## RMDN1 (Regulator of microtubule dynamics 1), Chlorocebus sabaeus [A0A0D9RKR1]

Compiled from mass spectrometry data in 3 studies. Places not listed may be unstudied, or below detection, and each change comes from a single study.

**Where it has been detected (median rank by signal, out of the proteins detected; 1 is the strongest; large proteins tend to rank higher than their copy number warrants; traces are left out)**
- COS-7 cells; #2100 of 7900 (1 study)
- Vero E6 cells; #2900 of 6100 (1 study)
- Vero E6 cells (Chlorocebus sabaeus with Severe acute respiratory syndrome coronavirus 2); #2700 of 5300 (2 studies, 2700 to 2800)